== Gossypium hirsutum LOC107901582 (40S ribosomal protein S12) ==

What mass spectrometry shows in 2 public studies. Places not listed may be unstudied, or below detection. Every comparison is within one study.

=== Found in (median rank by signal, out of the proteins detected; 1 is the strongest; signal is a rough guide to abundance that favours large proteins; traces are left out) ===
- pollen, tetrad stage; no. 510 of 4400 (1 study)
- pollen, uninucleate microspore stage; no. 840 of 4400 (1 study)
- pollen; no. 440 of 810 (1 study)
- pollen, binucleate microspore stage; no. 1300 of 4500 (1 study)
- leaf; no. 1200 of 3000 (1 study)
- anther; no. 1500 of 3100 (1 study)
- mature pollen; no. 2500 of 4400 (1 study)